**Protein levels in meiotic Saccharomyces cerevisiae cells with and without Spo11-made DNA breaks**

Spo11 is the topoisomerase-like enzyme that cuts chromosomes at the start of meiotic recombination. Diploid yeast with normal SPO11 were compared with cells carrying the catalytically dead spo11-Y135F, which forms no breaks. Both strains lack NDT80, which holds them in meiotic prophase so the two cultures stay in step. Both also lack PPH3, a phosphatase subunit that removes checkpoint-kinase phosphorylation.

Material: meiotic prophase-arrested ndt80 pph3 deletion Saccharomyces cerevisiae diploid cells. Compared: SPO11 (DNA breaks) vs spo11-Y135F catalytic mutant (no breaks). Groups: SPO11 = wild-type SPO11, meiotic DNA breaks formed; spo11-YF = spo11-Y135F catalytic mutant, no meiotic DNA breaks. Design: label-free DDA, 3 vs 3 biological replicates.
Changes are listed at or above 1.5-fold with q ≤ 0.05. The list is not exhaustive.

Of 2293 proteins tested, 2 were higher and 2 lower in “SPO11” than in “spo11-YF”.

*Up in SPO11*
- DBP2 [P24783]  4.5-fold
- RAD51 [P25454]  2-fold

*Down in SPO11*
- SML1 [Q04964]  2.6-fold
- FKS3 [Q04952]  1.7-fold

Very few proteins differ between the two strains. Rad51, the recombinase that repairs meiotic breaks, is higher when breaks form. Sml1, an inhibitor of ribonucleotide reductase that is degraded after checkpoint-driven phosphorylation, is lower.